Title: obr1 (P25 protein) in Schizosaccharomyces pombe [P30821]

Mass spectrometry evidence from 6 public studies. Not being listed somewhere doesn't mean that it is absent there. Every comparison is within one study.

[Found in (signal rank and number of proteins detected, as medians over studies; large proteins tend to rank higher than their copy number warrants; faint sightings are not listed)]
cultured cells [#220 of 1800 (4 studies, 190 to 290)]

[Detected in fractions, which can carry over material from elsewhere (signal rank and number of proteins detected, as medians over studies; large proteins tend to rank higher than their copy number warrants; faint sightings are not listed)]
cultured cells, culture medium [#33 of 2800 (1 study)]

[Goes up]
phosphate-free medium for 8 h vs before starvation [Schizosaccharomyces pombe whole-cell lysates]: 1.8-fold
phosphate-free medium for 12 h vs before starvation [Schizosaccharomyces pombe whole-cell lysates]: 1.9-fold
phosphate-free medium for 24 h vs before starvation [Schizosaccharomyces pombe whole-cell lysates]: 1.7-fold